Title: RIN4 – RPM1-interacting protein 4 in Arabidopsis thaliana

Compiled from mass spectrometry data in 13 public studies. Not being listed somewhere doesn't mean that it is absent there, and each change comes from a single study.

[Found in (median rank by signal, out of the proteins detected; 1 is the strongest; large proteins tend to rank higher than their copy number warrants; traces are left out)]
* whole plant: rank 2800 of 7300 (2 studies, 2600 to 3000)
* seedling: rank 2700 of 5400 (7 studies, 1600 to 3800)
* shoot: rank 3000 of 6100 (2 studies, 2700 to 3200)
* root: rank 4200 of 7600 (3 studies, 3800 to 4500)

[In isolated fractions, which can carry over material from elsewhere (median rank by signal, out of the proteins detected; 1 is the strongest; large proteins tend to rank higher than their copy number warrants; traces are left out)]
* root, plasma membrane: rank 1100 of 4800 (1 study)

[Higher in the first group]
* leaves of 28-day-old Arabidopsis thaliana plants | pNHP1 line vs wild type | 1.7x (n=3)
* leaves of 28-day-old Arabidopsis thaliana plants | pNHP2 line vs wild type | 2.1x (n=3)
* whole seedlings of Arabidopsis thaliana Col-0 grown 3 days in the dark | 72 h white light vs 0 h (etiolated) | 1.7x (n=3)
* whole seedlings of Arabidopsis thaliana Col-0 grown 3 days in the dark | 96 h white light vs 0 h (etiolated) | 2x (n=3)

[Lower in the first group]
* 8-day-old dark-grown seedlings of Arabidopsis thaliana | lon1-1 mutant vs wild type Col-0 | 1.6x (n=3)